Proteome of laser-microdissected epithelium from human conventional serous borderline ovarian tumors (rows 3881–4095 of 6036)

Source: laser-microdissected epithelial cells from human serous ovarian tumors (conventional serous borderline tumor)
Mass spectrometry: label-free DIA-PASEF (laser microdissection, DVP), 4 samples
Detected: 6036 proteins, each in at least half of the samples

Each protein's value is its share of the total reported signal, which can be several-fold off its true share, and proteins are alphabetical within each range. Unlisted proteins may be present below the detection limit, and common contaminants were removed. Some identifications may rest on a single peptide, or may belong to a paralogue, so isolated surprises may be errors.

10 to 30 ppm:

| Gene | Protein |
| --- | --- |
| A0A0G2JRQ6 | Ig-like domain-containing protein |
| ABO | Histo-blood group ABO system transferase |
| ACAD10 | Acyl-CoA dehydrogenase family member 10 |
| ACBD3 | Golgi resident protein GCP60 |
| AGPAT1 | 1-acyl-sn-glycerol-3-phosphate acyltransferase alpha |
| ANAPC5 | Anaphase-promoting complex subunit 5 |
| ANKRD28 | Serine/threonine-protein phosphatase 6 regulatory ankyrin repeat subunit A |
| ANKZF1 | tRNA endonuclease ANKZF1 |
| AP1S3 | AP-1 complex subunit sigma-3 |
| ARHGAP26 | Rho GTPase-activating protein 26 |
| ARID2 | AT-rich interactive domain-containing protein 2 |
| ARMC1 | Armadillo repeat-containing protein 1 |
| ARMC8 | Armadillo repeat-containing protein 8 |
| ASNS | Asparagine synthetase [glutamine-hydrolyzing] |
| ATG4B | Cysteine protease ATG4B |
| B3GAT3 | Galactosylgalactosylxylosylprotein 3-beta-glucuronosyltransferase 3 |
| BBS9 | Protein PTHB1 |
| BCKDK | Branched-chain alpha-ketoacid dehydrogenase kinase |
| BCL10 | B-cell lymphoma/leukemia 10 |
| BCL7C | B-cell CLL/lymphoma 7 protein family member C |
| BGN | Biglycan |
| BLTP2 | Bridge-like lipid transfer protein family member 2 |
| BNIP1 | Vesicle transport protein SEC20 |
| BRD2 | Bromodomain-containing protein 2 |
| BRK1 | Protein BRICK1 |
| BUD31 | Protein BUD31 homolog |
| CA5B | Carbonic anhydrase 5B, mitochondrial |
| CAAP1 | Caspase activity and apoptosis inhibitor 1 |
| CACNA1S | Voltage-dependent L-type calcium channel subunit alpha-1S |
| CAMLG | Guided entry of tail-anchored proteins factor CAMLG |
| CASP1 | Caspase-1 |
| CAV1 | Caveolin-1 |
| CC2D1B | Coiled-coil and C2 domain-containing protein 1B |
| CCDC25 | Coiled-coil domain-containing protein 25 |
| CCDC93 | Coiled-coil domain-containing protein 93 |
| CCNH | Cyclin-H |
| CD70 | CD70 antigen |
| CDC16 | Cell division cycle protein 16 homolog |
| CDIPT | CDP-diacylglycerol--inositol 3-phosphatidyltransferase |
| CDK12 | Cyclin-dependent kinase 12 |
| CDK2 | Cyclin-dependent kinase 2 |
| CDK7 | Cyclin-dependent kinase 7 |
| CDKN2A | Cyclin-dependent kinase inhibitor 2A |
| CDR2L | Cerebellar degeneration-related protein 2-like |
| CEP170B | Centrosomal protein of 170 kDa protein B |
| CFAP53 | Cilia- and flagella-associated protein 53 |
| CHMP4C | Charged multivesicular body protein 4c |
| CLPB | Mitochondrial disaggregase |
| CNOT9 | CCR4-NOT transcription complex subunit 9 |
| COG1 | Conserved oligomeric Golgi complex subunit 1 |
| COMTD1 | Catechol O-methyltransferase domain-containing protein 1 |
| COPS8 | COP9 signalosome complex subunit 8 |
| COQ8A | Atypical kinase COQ8A, mitochondrial |
| CORO2A | Coronin-2A |
| COX7A2L | Cytochrome c oxidase subunit 7A2-like, mitochondrial |
| CTSG | Cathepsin G |
| CWC27 | Spliceosome-associated protein CWC27 homolog |
| DAG1 | Dystroglycan 1 |
| DCDC2 | Doublecortin domain-containing protein 2 |
| DCTN4 | Dynactin subunit 4 |
| DCUN1D5 | DCN1-like protein 5 |
| DDX20 | Probable ATP-dependent RNA helicase DDX20 |
| DDX39A | ATP-dependent RNA helicase DDX39A |
| DECR2 | Peroxisomal 2,4-dienoyl-CoA reductase [(3E)-enoyl-CoA-producing] |
| DGKZ | Diacylglycerol kinase zeta |
| DHTKD1 | 2-oxoadipate dehydrogenase complex component E1 |
| DHX29 | ATP-dependent RNA helicase DHX29 |
| DNASE2 | Deoxyribonuclease-2-alpha |
| DTD1 | D-aminoacyl-tRNA deacylase 1 |
| DTHD1 | Death domain-containing protein 1 |
| DUSP11 | RNA/RNP complex-1-interacting phosphatase |
| EARS2 | Nondiscriminating glutamyl-tRNA synthetase EARS2, mitochondrial |
| ECHDC3 | Enoyl-CoA hydratase domain-containing protein 3, mitochondrial |
| EFL1 | Elongation factor-like GTPase 1 |
| EIF2D | Eukaryotic translation initiation factor 2D |
| ELANE | Neutrophil elastase |
| EMC4 | ER membrane protein complex subunit 4 |
| ERCC2 | General transcription and DNA repair factor IIH helicase subunit XPD |
| ERLEC1 | Endoplasmic reticulum lectin 1 |
| FAM114A2 | Protein FAM114A2 |
| FAM178B | Protein FAM178B |
| FAM20B | Glycosaminoglycan xylosylkinase |
| FBXL18 | F-box/LRR-repeat protein 18 |
| FHIT | Bis(5'-adenosyl)-triphosphatase |
| FN3K | Fructosamine-3-kinase |
| FTL | Ferritin light chain |
| GALNS | N-acetylgalactosamine-6-sulfatase |
| GAS2L2 | GAS2-like protein 2 |
| GGA1 | ADP-ribosylation factor-binding protein GGA1 |
| GOLGA5 | Golgin subfamily A member 5 |
| GOLPH3 | Golgi phosphoprotein 3 |
| GPKOW | G-patch domain and KOW motifs-containing protein |
| GPR107 | Protein GPR107 |
| GSDMA | Gasdermin-A |
| HIP1R | Huntingtin-interacting protein 1-related protein |
| HOXB4 | Homeobox protein Hox-B4 |
| HPF1 | Histone PARylation factor 1 |
| HSCB | Iron-sulfur cluster co-chaperone protein HscB |
| HTATIP2 | Protein HTATIP2 |
| IFT20 | Intraflagellar transport protein 20 homolog |
| INTS9 | Integrator complex subunit 9 |
| ITPR2 | Inositol 1,4,5-trisphosphate-gated calcium channel ITPR2 |
| KBTBD4 | Kelch repeat and BTB domain-containing protein 4 |
| KDM2A | Lysine-specific demethylase 2A |
| KIAA2013 | Uncharacterized protein KIAA2013 |
| KIDINS220 | Kinase D-interacting substrate of 220 kDa |
| KIFBP | KIF-binding protein |
| KLF5 | Krueppel-like factor 5 |
| KNL1 | Outer kinetochore KNL1 complex subunit KNL1 |
| LIG1 | DNA ligase 1 |
| LMCD1 | LIM and cysteine-rich domains protein 1 |
| LRRC40 | Leucine-rich repeat-containing protein 40 |
| LRWD1 | Leucine-rich repeat and WD repeat-containing protein 1 |
| MAN1A2 | Mannosyl-oligosaccharide 1,2-alpha-mannosidase IB |
| MAPKAPK2 | MAP kinase-activated protein kinase 2 |
| MICALL1 | MICAL-like protein 1 |
| MICALL2 | MICAL-like protein 2 |
| MIEN1 | Migration and invasion enhancer 1 |
| MLH1 | DNA mismatch repair protein Mlh1 |
| MRPL2 | Large ribosomal subunit protein uL2m |
| MRPS14 | Small ribosomal subunit protein uS14m |
| MTMR12 | Myotubularin-related protein 12 |
| MYH16 | Putative uncharacterized protein MYH16 |
| NCKIPSD | NCK-interacting protein with SH3 domain |
| NECAB2 | N-terminal EF-hand calcium-binding protein 2 |
| NES | Nestin |
| NFIX | Nuclear factor 1 X-type |
| NID2 | Nidogen-2 |
| NLE1 | Notchless protein homolog 1 |
| NSA2 | Ribosome biogenesis protein NSA2 homolog |
| NSUN5 | 28S rRNA (cytosine-C(5))-methyltransferase |
| NUDT18 | 8-oxo-dGDP phosphatase NUDT18 |
| NUDT2 | Bis(5'-nucleosyl)-tetraphosphatase [asymmetrical] |
| ODR4 | Protein odr-4 homolog |
| OS9 | Protein OS-9 |
| P4HTM | Transmembrane prolyl 4-hydroxylase |
| PARP12 | Protein mono-ADP-ribosyltransferase PARP12 |
| PASK | PAS domain-containing serine/threonine-protein kinase |
| PCMTD1 | Protein-L-isoaspartate O-methyltransferase domain-containing protein 1 |
| PEX5 | Peroxisomal targeting signal 1 receptor |
| PHF23 | PHD finger protein 23 |
| PHKG2 | Phosphorylase b kinase gamma catalytic chain, liver/testis isoform |
| PIGT | GPI-anchor transamidase component PIGT |
| PLA2G4A | Cytosolic phospholipase A2 |
| PLG | Plasminogen |
| PORCN | Protein-serine O-palmitoleoyltransferase porcupine |
| PRUNE2 | Protein prune homolog 2 |
| PTPRE | Receptor-type tyrosine-protein phosphatase epsilon |
| RANBP10 | Ran-binding protein 10 |
| RBM15B | Putative RNA-binding protein 15B |
| RBM38 | RNA-binding protein 38 |
| RBM7 | RNA-binding protein 7 |
| RFC2 | Replication factor C subunit 2 |
| RMDN1 | Regulator of microtubule dynamics protein 1 |
| RNF2 | E3 ubiquitin-protein ligase RING2 |
| RPS6KA5 | Ribosomal protein S6 kinase alpha-5 |
| RSBN1 | Lysine-specific demethylase 9 |
| RSRC1 | Serine/Arginine-related protein 53 |
| SCAF1 | Splicing factor, arginine/serine-rich 19 |
| SEC14L2 | SEC14-like protein 2 |
| SELENOS | Selenoprotein S |
| SETD2 | Histone-lysine N-methyltransferase SETD2 |
| SETDB1 | Histone-lysine N-methyltransferase SETDB1 |
| SF3B5 | Splicing factor 3B subunit 5 |
| SFXN4 | Sideroflexin-4 |
| SH3BGRL2 | SH3 domain-binding glutamic acid-rich-like protein 2 |
| SHPK | Sedoheptulokinase |
| SLC12A4 | Solute carrier family 12 member 4 |
| SLC25A36/SLC25A33 | Solute carrier family 25 member 36 |
| SLC2A3/SLC2A14 | Solute carrier family 2, facilitated glucose transporter member 3 |
| SLC66A3 | Solute carrier family 66 member 3 |
| SLC7A5 | Large neutral amino acids transporter small subunit 1 |
| SLFN11 | Schlafen family member 11 |
| SLMAP | Sarcolemmal membrane-associated protein |
| SMAD4 | Mothers against decapentaplegic homolog 4 |
| SMAP1 | Stromal membrane-associated protein 1 |
| SNX17 | Sorting nexin-17 |
| SPATA13 | Spermatogenesis-associated protein 13 |
| SPINT2 | Kunitz-type protease inhibitor 2 |
| SPOUT1 | 28S rRNA (uridine-N(3))-methyltransferase |
| STAM2 | Signal transducing adapter molecule 2 |
| STX8 | Syntaxin-8 |
| SUPT4H1 | Transcription elongation factor SPT4 |
| SYS1 | Protein SYS1 homolog |
| TACC2 | Transforming acidic coiled-coil-containing protein 2 |
| TANK | TRAF family member-associated NF-kappa-B activator |
| TERF2 | Telomeric repeat-binding factor 2 |
| TIMM8B | Mitochondrial import inner membrane translocase subunit Tim8 B |
| TMEM123 | Porimin |
| TMF1 | TATA element modulatory factor |
| TNC | Tenascin |
| TOX4 | TOX high mobility group box family member 4 |
| TRIM21 | E3 ubiquitin-protein ligase TRIM21 |
| TRMT1L | tRNA (guanine(27)-N(2))-dimethyltransferase |
| TSC22D4 | TSC22 domain family protein 4 |
| TTC21B | Tetratricopeptide repeat protein 21B |
| TTC8 | Tetratricopeptide repeat protein 8 |
| UCKL1 | Uridine-cytidine kinase-like 1 |
| UNG | Uracil-DNA glycosylase |
| UVRAG | UV radiation resistance-associated gene protein |
| UXS1 | UDP-glucuronic acid decarboxylase 1 |
| VAMP7 | Vesicle-associated membrane protein 7 |
| VANGL1 | Vang-like protein 1 |
| VCPIP1 | Deubiquitinating protein VCPIP1 |
| VPS33B | Vacuolar protein sorting-associated protein 33B |
| VPS35L | VPS35 endosomal protein-sorting factor-like |
| VPS39 | Vam6/Vps39-like protein |
| VPS45 | Vacuolar protein sorting-associated protein 45 |
| WDR74 | WD repeat-containing protein 74 |
| WDR89 | WD repeat-containing protein 89 |
| WDR90 | WD repeat-containing protein 90 |
| XPO4 | Exportin-4 |
| XPO5 | Exportin-5 |
| YEATS4 | YEATS domain-containing protein 4 |
| ZW10 | Centromere/kinetochore protein zw10 homolog |